Day 12 versus day 6 proteome of Rhodosporidium toruloides carrying an isoprenol pathway

Wild-type Rhodosporidium toruloides carrying an IPP-bypass isoprenol pathway plasmid was sampled from the same transformant colonies after 6 and after 12 days. The plasmid holds yeast mevalonate kinase, a mutant mevalonate pyrophosphate decarboxylase and E. coli alkaline phosphatase. Cultures grew at 22 °C in a medium rich in glucose and xylose, and isoprenol titres were generally higher at the later time point.

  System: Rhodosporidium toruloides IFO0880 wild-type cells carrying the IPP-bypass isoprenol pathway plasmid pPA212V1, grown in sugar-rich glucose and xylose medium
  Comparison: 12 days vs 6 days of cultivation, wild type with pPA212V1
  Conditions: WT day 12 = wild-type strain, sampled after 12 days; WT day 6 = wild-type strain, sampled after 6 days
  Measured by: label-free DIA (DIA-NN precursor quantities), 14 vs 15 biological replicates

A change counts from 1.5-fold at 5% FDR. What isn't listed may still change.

Of 762 proteins tested, 53 were higher and 46 lower in “WT day 12” than in “WT day 6”.

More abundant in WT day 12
BY PROTMAP: gi|472588411|gb|EMS25883.1| phosphatidylserine decarboxylase [Rhodosporidium toruloides NP11] gi|647396202|emb|CDR38226.1| RHTO0S03e06260g1_1 [Rhodosporidium toruloides] (FGENESH: predicted gene_1.610): 14-fold, 14/14 agree; BY PROTMAP: gi|472580701|gb|EMS18479.1| maleylacetoacetate isomerase [Rhodosporidium toruloides NP11] gi|647402927|emb|CDR49115.1| RHTO0S23e00936g1_1 [Rhodosporidium toruloides] (FGENESH: predicted gene_1.59): 12-fold, 14/14 agree; BY PROTMAP: gi|472585210|gb|EMS22776.1| taurine dioxygenase [Rhodosporidium toruloides NP11] gi|647400023|emb|CDR45108.1| RHTO0S10e05094g1_1 [Rhodosporidium toruloides] (FGENESH: predicted gene_6.194): 6.5-fold, 14/14 agree; BY PROTMAP: gi|472582032|gb|EMS19734.1| monooxygenase [Rhodosporidium toruloides NP11] (FGENESH: predicted gene_10.219): 6.2-fold, 14/14 agree; BY PROTMAP: gi|472587460|gb|EMS24956.1| ABC transporter [Rhodosporidium toruloides NP11] gi|647398508|emb|CDR42524.1| RHTO0S07e00430g1_1 [Rhodosporidium toruloides] (FGENESH: predicted gene_12.14): 6-fold, 14/14 agree; cystathionine gamma-lyase (FGENESH: predicted gene_10.169): 5.8-fold, 14/14 agree; BY PROTMAP: gi|472587647|gb|EMS25143.1| homoserine o-acetyltransferase [Rhodosporidium toruloides NP11] gi|647398703|emb|CDR42866.1| RHTO0S07e04918g1_1 [Rhodosporidium toruloides] (FGENESH: predicted gene_7.134): 5.8-fold, 14/14 agree; BY PROTMAP: gi|472587808|gb|EMS25304.1| indole-3-acetaldehyde reductase (NADPH) [Rhodosporidium toruloides NP11] gi|647398869|emb|CDR43119.1| RHTO0S07e08504g1_1 [Rhodosporidium toruloides] (FGENESH: predicted gene_7.284): 3-fold, 14/14 agree; BY PROTMAP: gi|472584164|gb|EMS21770.1| NAD(P)-binding protein [Rhodosporidium toruloides NP11] gi|647394512|emb|CDR35742.1| RHTO0S01e06106g1_1 [Rhodosporidium toruloides] (FGENESH: predicted gene_10.89): 2.9-fold, 14/14 agree; BY PROTMAP: gi|472587030|gb|EMS24529.1| iron-containing alcohol dehydrogenase [Rhodosporidium toruloides NP11] gi|647394785|emb|CDR36019.1| RHTO0S01e12398g1_1 [Rhodosporidium toruloides] (FGENESH: predicted gene_2.353): 2.7-fold, 14/14 agree; BY PROTMAP: gi|472588621|gb|EMS26093.1| 7alpha-cephem-methoxylase P8 chain related protein [Rhodosporidium toruloides NP11] gi|647396410|emb|CDR38581.1| RHTO0S03e11012g1_1 [Rhodosporidium toruloides] (FGENESH: predicted gene_17.91): 2.6-fold, 14/14 agree; BY PROTMAP: gi|342319421|gb|EGU11370.1| Proteophosphoglycan ppg4 [Rhodotorula glutinis ATCC 204091] (FGENESH: predicted gene_8.465): 2.6-fold, 14/14 agree; BY PROTMAP: gi|342320632|gb|EGU12571.1| Endoplasmic reticulum Ca-transporting P-type ATPase [Rhodotorula glutinis ATCC 204091] (FGENESH: predicted gene_1.103): 2.6-fold, 13/14 agree; BY PROTMAP: gi|472580648|gb|EMS18432.1| pre-mRNA cleavage complex 2 protein Pcf11 [Rhodosporidium toruloides NP11] gi|647397135|emb|CDR39929.1| RHTO0S04e12178g1_1 [Rhodosporidium toruloides] (FGENESH: predicted gene_8.480): 2.5-fold, 9/10 agree; BY PROTMAP: gi|472581329|gb|EMS19068.1| dimethylaniline monooxygenase (N-oxide forming) [Rhodosporidium toruloides NP11] gi|647395486|emb|CDR36933.1| RHTO0S02e08724g1_1 [Rhodosporidium toruloides] (FGENESH: predicted gene_8.208): 2.5-fold, 14/14 agree; BY PROTMAP: gi|342320971|gb|EGU12909.1| putative Vacuolar membrane protein [Rhodotorula glutinis ATCC 204091] (FGENESH: predicted gene_5.383): 2.4-fold, 11/13 agree; BY PROTMAP: gi|472587268|gb|EMS24767.1| Yst0336-like domain protein [Rhodosporidium toruloides NP11] gi|647401195|emb|CDR47277.1| RHTO0S14e01398g1_1 [Rhodosporidium toruloides] (FGENESH: predicted gene_2.557): 2.4-fold, 11/12 agree; U1 small nuclear ribonucleoprotein 70 kDa (FGENESH: predicted gene_15.42): 2.3-fold, 12/12 agree; BY PROTMAP: gi|472587414|gb|EMS24913.1| MFS transporter [Rhodosporidium toruloides NP11] gi|647401346|emb|CDR47520.1| RHTO0S14e04720g1_1 [Rhodosporidium toruloides] (FGENESH: predicted gene_2.691): 2.1-fold, 13/14 agree.
BY PROTMAP: gi|472588369|gb|EMS25841.1| protein Rds1 [Rhodosporidium toruloides NP11] gi|647396160|emb|CDR38183.1| RHTO0S03e05292g1_1 [Rhodosporidium toruloides] (FGENESH: predicted gene_1.649): 2.1-fold, 12/14 agree; Sulfide:quinone oxidoreductase, mitochondrial (FGENESH: predicted gene_4.52): 2-fold, 14/14 agree; ATP-dependent DNA helicase II subunit 2 (KU80): 2-fold, 9/9 agree; BY PROTMAP: gi|472587238|gb|EMS24737.1| homoserine o-acetyltransferase [Rhodosporidium toruloides NP11] gi|647401162|emb|CDR47208.1| RHTO0S14e00672g1_1 [Rhodosporidium toruloides] (FGENESH: predicted gene_2.528): 2-fold, 14/14 agree; BY PROTMAP: gi|472588379|gb|EMS25851.1| D-3-phosphoglycerate dehydrogenase [Rhodosporidium toruloides NP11] gi|647396169|emb|CDR38192.1| RHTO0S03e05512g1_1 [Rhodosporidium toruloides] (FGENESH: predicted gene_1.640): 2-fold, 14/14 agree; BY PROTMAP: gi|472586077|gb|EMS23619.1| aspartate aminotransferase [Rhodosporidium toruloides NP11] (FGENESH: predicted gene_1.151): 1.9-fold, 14/14 agree; BY PROTMAP: gi|472587070|gb|EMS24569.1| NADP-dependent leukotriene B4 12-hydroxydehydrogenase [Rhodosporidium toruloides NP11] (FGENESH: predicted gene_2.389): 1.9-fold, 14/14 agree; BY PROTMAP: gi|647394630|emb|CDR35863.1| RHTO0S01e08878g1_1 [Rhodosporidium toruloides] (FGENESH: predicted gene_2.485): 1.9-fold, 14/14 agree; BY PROTMAP: gi|472583857|gb|EMS21473.1| two-component system, chemotaxis family, sensor kinase Cph1 [Rhodosporidium toruloides NP11] gi|647403657|emb|CDR49748.1| RHTO0S31e00738g1_1 [Rhodosporidium... (FGENESH: predicted gene_16.39): 1.9-fold, 13/14 agree; BY PROTMAP: gi|647398855|emb|CDR43090.1| RHTO0S07e08196g1_1 [Rhodosporidium toruloides] (FGENESH: predicted gene_7.271): 1.8-fold, 13/14 agree; Cysteine synthase 1 (FGENESH: predicted gene_2.112): 1.8-fold, 14/14 agree; BY PROTMAP: gi|472585334|gb|EMS22888.1| transmembrane GTPase fzo1 [Rhodosporidium toruloides NP11] gi|647399556|emb|CDR44414.1| RHTO0S09e03928g1_1 [Rhodosporidium toruloides] (FGENESH: predicted gene_11.183): 1.8-fold, 14/14 agree; BY PROTMAP: gi|342320325|gb|EGU12266.1| Proteophosphoglycan ppg4 [Rhodotorula glutinis ATCC 204091] (FGENESH: predicted gene_16.158): 1.8-fold, 14/14 agree; Polynucleotide 5'-hydroxyl-kinase GRC3 (CLP1): 1.7-fold, 9/9 agree; BY PROTMAP: gi|472586246|gb|EMS23774.1| cytochrome P450, family 3, subfamily A [Rhodosporidium toruloides NP11] gi|647397668|emb|CDR40901.1| RHTO0S05e08526g1_1 [Rhodosporidium toruloides] (FGENESH: predicted gene_12.209): 1.7-fold, 14/14 agree; Aspartate-semialdehyde dehydrogenase (FGENESH: predicted gene_12.232): 1.7-fold, 14/14 agree; BY PROTMAP: gi|472585697|gb|EMS23248.1| mitochondrial NAD+ transporter [Rhodosporidium toruloides NP11] gi|647400616|emb|CDR46254.1| RHTO0S12e02102g1_1 [Rhodosporidium toruloides] (FGENESH: predicted gene_14.189): 1.7-fold, 13/14 agree; BY PROTMAP: gi|342319119|gb|EGU11070.1| Proteophosphoglycan 5 [Rhodotorula glutinis ATCC 204091] (FGENESH: predicted gene_3.82): 1.7-fold, 13/14 agree; BY PROTMAP: gi|472588149|gb|EMS25621.1| NAD dependent oxidoreductase [Rhodosporidium toruloides NP11] gi|647395935|emb|CDR37846.1| RHTO0S03e00276g1_1 [Rhodosporidium toruloides] (FGENESH: predicted gene_8.43): 1.7-fold, 14/14 agree.
BY PROTMAP: gi|472583989|gb|EMS21605.1| 5'-Nucleotidase/apyrase family protein [Rhodosporidium toruloides NP11] gi|647400370|emb|CDR45765.1| RHTO0S11e04478g1_1 [Rhodosporidium toruloides] (FGENESH: predicted gene_3.172): 1.6-fold, 11/12 agree; BY PROTMAP: gi|472583336|gb|EMS20979.1| S-adenosylmethionine-dependent methyltransferase [Rhodosporidium toruloides NP11] gi|647401749|emb|CDR48104.1| RHTO0S16e01332g1_1 [Rhodosporidium toruloides] (FGENESH: predicted gene_2.270): 1.6-fold, 14/14 agree; BY PROTMAP: gi|647397094|emb|CDR39862.1| RHTO0S04e11056g1_1 [Rhodosporidium toruloides] (FGENESH: predicted gene_8.448): 1.6-fold, 14/14 agree; BY PROTMAP: gi|472586343|gb|EMS23871.1| mitochondrial peroxiredoxin 6, 1-Cys peroxiredoxin [Rhodosporidium toruloides NP11] gi|647397569|emb|CDR40694.1| RHTO0S05e06348g1_1 [Rhodosporidium toruloides] (FGENESH: predicted gene_12.119): 1.6-fold, 14/14 agree; BY PROTMAP: gi|472586133|gb|EMS23661.1| methyltransferase type 11 [Rhodosporidium toruloides NP11] gi|647397783|emb|CDR41041.1| RHTO0S05e11078g1_1 [Rhodosporidium toruloides] (FGENESH: predicted gene_12.320): 1.6-fold, 13/14 agree; BY PROTMAP: gi|472582411|gb|EMS20097.1| transformer-SR ribonucleoprotein [Rhodosporidium toruloides NP11] gi|647402461|emb|CDR48717.1| RHTO0S19e03136g1_1 [Rhodosporidium toruloides] (FGENESH: predicted gene_13.265): 1.6-fold, 14/14 agree; BY PROTMAP: gi|472587376|gb|EMS24875.1| putative methyltransferase c20orf7 mitochondrial [Rhodosporidium toruloides NP11] gi|647401305|emb|CDR47451.1| RHTO0S14e03840g1_1 [Rhodosporidium toruloides] (FGENESH: predicted gene_2.656): 1.6-fold, 14/14 agree; BY PROTMAP: gi|342320207|gb|EGU12149.1| putative Microtubule-associated protein [Rhodotorula glutinis ATCC 204091] (FGENESH: predicted gene_11.157): 1.5-fold, 13/14 agree; BY PROTMAP: gi|342320519|gb|EGU12459.1| Methyltransferase type 11 [Rhodotorula glutinis ATCC 204091] (FGENESH: predicted gene_7.160): 1.5-fold, 14/14 agree; BY PROTMAP: gi|472587008|gb|EMS24507.1| protein of anamorsin family [Rhodosporidium toruloides NP11] gi|647394807|emb|CDR36041.1| RHTO0S01e12882g1_1 [Rhodosporidium toruloides] (FGENESH: predicted gene_2.334): 1.5-fold, 12/14 agree; BY PROTMAP: gi|472581008|gb|EMS18769.1| iron complex transport system ATP-binding protein [Rhodosporidium toruloides NP11] (FGENESH: predicted gene_9.19): 1.5-fold, 14/14 agree; BY PROTMAP: gi|472585471|gb|EMS23025.1| acetyltransferase GNAT family [Rhodosporidium toruloides NP11] gi|647399415|emb|CDR44166.1| RHTO0S09e00760g1_1 [Rhodosporidium toruloides] (FGENESH: predicted gene_11.304): 1.5-fold, 13/14 agree; BY PROTMAP: gi|342319425|gb|EGU11374.1| putative Chloride channel [Rhodotorula glutinis ATCC 204091] (FGENESH: predicted gene_8.470): 1.5-fold, 14/14 agree; BY PROTMAP: gi|342321424|gb|EGU13358.1| RNA binding protein [Rhodotorula glutinis ATCC 204091] (FGENESH: predicted gene_2.569): 1.5-fold, 10/12 agree.

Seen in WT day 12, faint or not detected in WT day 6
BY PROTMAP: gi|472581798|gb|EMS19513.1| cation diffusion facilitator [Rhodosporidium toruloides NP11] gi|647402534|emb|CDR48767.1| RHTO0S20e00958g1_1 [Rhodosporidium toruloides] (FGENESH: predicted gene_15.37): 12/14 replicates.

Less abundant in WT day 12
RHTO0S14e04104g1_1 (FGENESH: predicted gene_2.666): 8-fold, 13/13 agree; BY PROTMAP: gi|472582059|gb|EMS19761.1| secreted protein [Rhodosporidium toruloides NP11] gi|647394349|emb|CDR35578.1| RHTO0S01e02432g1_1 [Rhodosporidium toruloides] (FGENESH: predicted gene_10.244): 5.2-fold, 7/8 agree; BY PROTMAP: gi|472583828|gb|EMS21452.1| monooxygenase [Rhodosporidium toruloides NP11] gi|647402245|emb|CDR48527.1| RHTO0S18e02014g1_1 [Rhodosporidium toruloides] (FGENESH: predicted gene_4.54): 4.6-fold, 9/9 agree; BY PROTMAP: gi|814539376|emb|CEQ43228.1| SPOSA6832_05138, partial [Sporidiobolus salmonicolor] (FGENESH: predicted gene_8.495): 4.4-fold, 13/13 agree; BY PROTMAP: gi|342320803|gb|EGU12742.1| Proteophosphoglycan ppg4 [Rhodotorula glutinis ATCC 204091] (FGENESH: predicted gene_17.33): 3.5-fold, 12/13 agree; BY PROTMAP: gi|472586900|gb|EMS24399.1| cytochrome c oxidase, subunit Vb [Rhodosporidium toruloides NP11] gi|647394922|emb|CDR36157.1| RHTO0S01e15500g1_1 [Rhodosporidium toruloides] (FGENESH: predicted gene_1.712): 3-fold, 14/14 agree; BY PROTMAP: gi|472582131|gb|EMS19833.1| COPII-coated vesicle protein SurF4/Erv29 [Rhodosporidium toruloides NP11] gi|647394276|emb|CDR35504.1| RHTO0S01e00826g1_1 [Rhodosporidium toruloides] (FGENESH: predicted gene_10.316): 2.7-fold, 11/12 agree; BY PROTMAP: gi|342320571|gb|EGU12511.1| GDSL Lipase/Acylhydrolase [Rhodotorula glutinis ATCC 204091] (FGENESH: predicted gene_7.33): 2.7-fold, 9/9 agree; BY PROTMAP: gi|472580654|gb|EMS18438.1| Chromo domain containing protein [Rhodosporidium toruloides NP11] gi|647397141|emb|CDR39941.1| RHTO0S04e12310g1_1 [Rhodosporidium toruloides] (FGENESH: predicted gene_8.484): 2.7-fold, 14/14 agree; RHTO0S04e04522g1_1 (FGENESH: predicted gene_9.173): 2.7-fold, 11/13 agree; BY PROTMAP: gi|342321163|gb|EGU13098.1| Sec7 guanine nucleotide exchange factor [Rhodotorula glutinis ATCC 204091] (FGENESH: predicted gene_12.225): 2.5-fold, 12/13 agree; BY PROTMAP: gi|472581262|gb|EMS19006.1| MFS polyamine transporter [Rhodosporidium toruloides NP11] gi|647399937|emb|CDR44922.1| RHTO0S10e03290g1_1 [Rhodosporidium toruloides] (FGENESH: predicted gene_6.266): 2.4-fold, 14/14 agree; BY PROTMAP: gi|472581673|gb|EMS19396.1| bax inhibitor family protein [Rhodosporidium toruloides NP11] gi|647398364|emb|CDR42211.1| RHTO0S06e11012g1_1 [Rhodosporidium toruloides] (FGENESH: predicted gene_3.620): 2.3-fold, 13/13 agree; BY PROTMAP: gi|472580820|gb|EMS18593.1| thioredoxin family Trp26 [Rhodosporidium toruloides NP11] gi|647399855|emb|CDR44827.1| RHTO0S10e01398g1_1 [Rhodosporidium toruloides] (FGENESH: predicted gene_3.293): 2.3-fold, 7/8 agree; BY PROTMAP: gi|472584357|gb|EMS21951.1| peroxisomal membrane protein Pmp47 [Rhodosporidium toruloides NP11] gi|647395308|emb|CDR36618.1| RHTO0S02e04610g1_1 [Rhodosporidium toruloides] (FGENESH: predicted gene_8.353): 2.3-fold, 7/9 agree; BY PROTMAP: gi|472583032|gb|EMS20694.1| C-4 methylsterol oxidase [Rhodosporidium toruloides NP11] gi|647396633|emb|CDR39072.1| RHTO0S04e00650g1_1 [Rhodosporidium toruloides] (FGENESH: predicted gene_9.330): 2.2-fold, 8/8 agree; BY PROTMAP: gi|472584702|gb|EMS22288.1| 3-alpha(Or 20-beta)-hydroxysteroid dehydrogenase [Rhodosporidium toruloides NP11] gi|647399191|emb|CDR43724.1| RHTO0S08e04940g1_1 [Rhodosporidium toruloides] (FGENESH: predicted gene_5.455): 2.2-fold, 12/14 agree; BY PROTMAP: gi|342321713|gb|EGU13645.1| Salivary gland secretion 1 [Rhodotorula glutinis ATCC 204091] (FGENESH: predicted gene_3.543): 2.1-fold, 14/14 agree; BY PROTMAP: gi|342319089|gb|EGU11040.1| Phenol 2-monooxygenase [Rhodotorula glutinis ATCC 204091] (FGENESH: predicted gene_3.157): 2-fold, 10/12 agree; BY PROTMAP: gi|647394422|emb|CDR35651.1| RHTO0S01e04082g1_1 [Rhodosporidium toruloides] (FGENESH: predicted gene_10.176): 1.9-fold, 4/4 agree; BY PROTMAP: gi|647400261|emb|CDR45567.1| RHTO0S11e02058g1_1 [Rhodosporidium toruloides] (FGENESH: predicted gene_3.73): 1.9-fold, 13/14 agree; BY PROTMAP: gi|472583799|gb|EMS21423.1| epidermal growth factor receptor substrate 15 [Rhodosporidium toruloides NP11] gi|647402217|emb|CDR48498.1| RHTO0S18e01376g1_1 [Rhodosporidium toruloides] (FGENESH: predicted gene_4.77): 1.8-fold, 14/14 agree; BY PROTMAP: gi|472586716|gb|EMS24235.1| NADH dehydrogenase (Ubiquinone) flavoprotein 2 [Rhodosporidium toruloides NP11] gi|647398129|emb|CDR41756.1| RHTO0S06e05644g1_1 [Rhodosporidium toruloides] (FGENESH: predicted gene_3.407): 1.8-fold, 14/14 agree; BY PROTMAP: gi|472586995|gb|EMS24494.1| differentiation regulator, Nrd1 [Rhodosporidium toruloides NP11] gi|647394820|emb|CDR36054.1| RHTO0S01e13190g1_1 [Rhodosporidium toruloides] (FGENESH: predicted gene_2.321): 1.8-fold, 12/14 agree; alcohol dehydrogenase (FGENESH: predicted gene_7.312): 1.8-fold, 14/14 agree; BY PROTMAP: gi|472581616|gb|EMS19344.1| expansin family protein [Rhodosporidium toruloides NP11] gi|647403033|emb|CDR49207.1| RHTO0S24e00716g1_1 [Rhodosporidium toruloides] (FGENESH: predicted gene_9.485): 1.8-fold, 10/11 agree; BY PROTMAP: gi|472588286|gb|EMS25758.1| nucleoporin Pom152 [Rhodosporidium toruloides NP11] gi|647396073|emb|CDR38095.1| RHTO0S03e03422g1_1 [Rhodosporidium toruloides] (FGENESH: predicted gene_8.175): 1.8-fold, 9/10 agree; BY PROTMAP: gi|342321412|gb|EGU13346.1| Proteophosphoglycan ppg4 [Rhodotorula glutinis ATCC 204091] (FGENESH: predicted gene_2.495): 1.7-fold, 14/14 agree.
BY PROTMAP: gi|342319487|gb|EGU11435.1| Non-histone chromosomal protein [Rhodotorula glutinis ATCC 204091] (FGENESH: predicted gene_13.121): 1.7-fold, 12/14 agree; 3-oxoacyl-[acyl-carrier-protein] reductase (FGENESH: predicted gene_13.102): 1.7-fold, 12/13 agree; BY PROTMAP: gi|472580437|gb|EMS18237.1| delta-12 fatty acid desaturase [Rhodosporidium toruloides NP11] gi|647395144|emb|CDR36347.1| RHTO0S02e00760g1_1 [Rhodosporidium toruloides] (FGENESH: predicted gene_1.422): 1.7-fold, 14/14 agree; BY PROTMAP: gi|342320420|gb|EGU12360.1| Proteophosphoglycan ppg4 [Rhodotorula glutinis ATCC 204091] (FGENESH: predicted gene_7.408): 1.7-fold, 8/8 agree; BY PROTMAP: gi|647403309|emb|CDR49451.1| RHTO0S26e02058g1_1 [Rhodosporidium toruloides] (FGENESH: predicted gene_4.210): 1.6-fold, 14/14 agree; BY PROTMAP: gi|814543992|emb|CEQ38886.1| SPOSA6832_00365 [Sporidiobolus salmonicolor] (FGENESH: predicted gene_2.313): 1.6-fold, 11/11 agree; BY PROTMAP: gi|647395612|emb|CDR37169.1| RHTO0S02e11540g1_1 [Rhodosporidium toruloides] (FGENESH: predicted gene_1.86): 1.6-fold, 14/14 agree; BY PROTMAP: gi|472587007|gb|EMS24506.1| alcohol dehydrogenase [Rhodosporidium toruloides NP11] gi|647394808|emb|CDR36042.1| RHTO0S01e12904g1_1 [Rhodosporidium toruloides] (FGENESH: predicted gene_2.333): 1.6-fold, 10/14 agree; BY PROTMAP: gi|639563806|gb|KDN41434.1| putative 40S ribosomal protein S23 [Tilletiaria anomala UBC 951] (FGENESH: predicted gene_2.10): 1.6-fold, 12/14 agree; BY PROTMAP: gi|472581809|gb|EMS19524.1| enoyl-CoA hydratase/isomerase family protein [Rhodosporidium toruloides NP11] gi|647402545|emb|CDR48778.1| RHTO0S20e01200g1_1 [Rhodosporidium toruloides] (FGENESH: predicted gene_15.48): 1.6-fold, 13/14 agree; BY PROTMAP: gi|472582786|gb|EMS20457.1| DNA-binding protein [Rhodosporidium toruloides NP11] gi|647402043|emb|CDR48350.1| RHTO0S17e01750g1_1 [Rhodosporidium toruloides] (FGENESH: predicted gene_13.74): 1.6-fold, 12/13 agree; BY PROTMAP: gi|472585632|gb|EMS23183.1| DUF250 domain containing membrane protein [Rhodosporidium toruloides NP11] gi|647400682|emb|CDR46349.1| RHTO0S12e03532g1_1 [Rhodosporidium toruloides] (FGENESH: predicted gene_14.120): 1.6-fold, 14/14 agree; E2 ubiquitin-conjugating enzyme (FGENESH: predicted gene_7.407): 1.5-fold, 14/14 agree; BY PROTMAP: gi|472583548|gb|EMS21181.1| RNA splicing factor Pad-1 [Rhodosporidium toruloides NP11] gi|647396909|emb|CDR39598.1| RHTO0S04e06898g1_1 [Rhodosporidium toruloides] (FGENESH: predicted gene_1.278): 1.5-fold, 11/13 agree; BY PROTMAP: gi|472586165|gb|EMS23693.1| transcription factor (Snd1/p100) [Rhodosporidium toruloides NP11] gi|647397749|emb|CDR40985.1| RHTO0S05e10352g1_1 [Rhodosporidium toruloides] (FGENESH: predicted gene_12.290): 1.5-fold, 13/14 agree; BY PROTMAP: gi|472582362|gb|EMS20054.1| zip-like iron-zinc transporter [Rhodosporidium toruloides NP11] gi|647400266|emb|CDR45578.1| RHTO0S11e02168g1_1 [Rhodosporidium toruloides] (FGENESH: predicted gene_3.78): 1.5-fold, 13/14 agree; BY PROTMAP: gi|472583816|gb|EMS21440.1| het-c2 protein [Rhodosporidium toruloides NP11] (FGENESH: predicted gene_4.64): 1.5-fold, 14/14 agree; Class B acid phosphatase (aphA) from Escherichia coli: 1.5-fold, 7/8 agree.

Enzymes of sulfur amino acid metabolism rise in older cultures, including cystathionine gamma-lyase, homoserine O-acetyltransferase, aspartate-semialdehyde dehydrogenase and a mitochondrial sulfide:quinone oxidoreductase, along with a taurine dioxygenase-like enzyme. Maleylacetoacetate isomerase, from aromatic amino acid breakdown, also climbs sharply. Many of the changed proteins are known only from automated gene predictions, so their functions are provisional.